## Pseudomonas aeruginosa PA14_12160 – Putative murein transglycosylase

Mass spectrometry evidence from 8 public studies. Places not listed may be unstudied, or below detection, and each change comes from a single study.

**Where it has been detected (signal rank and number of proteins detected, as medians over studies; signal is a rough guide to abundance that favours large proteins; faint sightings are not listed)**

- cultured cells  #1100 of 2500 (8 studies, middle half 920 to 1200)
- pellicle biofilm  #1200 of 1800 (1 study)

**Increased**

- Pseudomonas aeruginosa UCBPP-PA14 cells in MOPS minimal medium; nutrient-replete growth vs 48 h nitrogen starvation: 1.7× (n=4)